Title: Equus caballus BolA family member 1 (BOLA1)

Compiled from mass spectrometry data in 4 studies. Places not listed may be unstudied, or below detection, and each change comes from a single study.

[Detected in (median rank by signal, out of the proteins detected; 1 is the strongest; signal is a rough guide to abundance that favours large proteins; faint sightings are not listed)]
- left ventricle; no. 1300 of 2700 (1 study)
- right atrium; no. 1500 of 3000 (1 study)
- left atrium; no. 1600 of 2800 (2 studies, 1500 to 1600)
- superficial digital flexor tendon; no. 2100 of 4600 (1 study)
- articular cartilage; no. 1900 of 3000 (1 study)
- common digital extensor tendon; no. 2200 of 3800 (1 study)
- deep digital flexor tendon; no. 2300 of 3900 (1 study)